Rattus norvegicus ArfGAP with FG repeats 2 (Agfg2)

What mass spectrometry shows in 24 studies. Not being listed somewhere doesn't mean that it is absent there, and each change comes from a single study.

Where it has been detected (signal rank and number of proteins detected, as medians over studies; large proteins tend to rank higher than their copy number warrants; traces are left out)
submandibular gland [rank 1100 of 4700 (1 study)]
Sertoli cells [rank 1800 of 4400 (1 study)]
liver [rank 2000 of 4600 (3 studies, 1800 to 3300)]
nucleus accumbens [rank 2400 of 5900 (2 studies, 2300 to 2500)]
cerebellar white matter [rank 2200 of 4900 (1 study)]
PC12 cells [rank 2200 of 3900 (1 study)]
hippocampus [rank 3200 of 8000 (3 studies, 2100 to 4400)]
cerebellum molecular layer [rank 2600 of 5100 (1 study)]
heart [rank 2800 of 5500 (4 studies, 2700 to 3700)]
INS-1 cells [rank 2800 of 5000 (1 study)]
bone marrow mesenchymal stromal cells [rank 3500 of 7300 (1 study)]
spinal cord [rank 3600 of 6700 (2 studies, 3100 to 4100)]
cultured neuronal cells [rank 3800 of 6300 (1 study)]
frontal cortex [rank 3900 of 6700 (1 study)]
kidney [rank 4300 of 7600 (2 studies, 4000 to 4600)]
INS-1E cells [rank 5400 of 10000 (1 study)]
neurointermediate lobe of pituitary [rank 4700 of 7000 (1 study)]

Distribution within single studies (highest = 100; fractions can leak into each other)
fractions of INS-1E cells: cytoplasm 100, whole 34, nucleus 7, membranes 5

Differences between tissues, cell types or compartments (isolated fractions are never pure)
cytoplasm vs total lysate [Rattus norvegicus INS-1E cells]: 2.3x higher (n=3)
membrane fraction vs total lysate [Rattus norvegicus INS-1E cells]: 7.7x lower (n=3)